# Rattus norvegicus Thap11 (THAP domain-containing protein 11)

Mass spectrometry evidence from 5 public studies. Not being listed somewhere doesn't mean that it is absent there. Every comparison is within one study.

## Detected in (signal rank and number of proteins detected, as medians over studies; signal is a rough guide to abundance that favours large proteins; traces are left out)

- Sertoli cells; no. 2600 of 4400 (1 study)
- thymus; no. 2600 of 3800 (1 study)
- kidney tubules; no. 3400 of 5900 (1 study)
- glomerulus; no. 3800 of 6200 (1 study)
- INS-1E cells; no. 6100 of 10000 (1 study)

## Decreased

- rat alveolar macrophage NR8383 cells; iE-DAP with CDX vs iE-DAP alone: quantified only in iE-DAP (n=4)

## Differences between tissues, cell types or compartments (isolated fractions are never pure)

- Rattus norvegicus INS-1E cells; membrane fraction vs total lysate: 1.8-fold higher (n=3)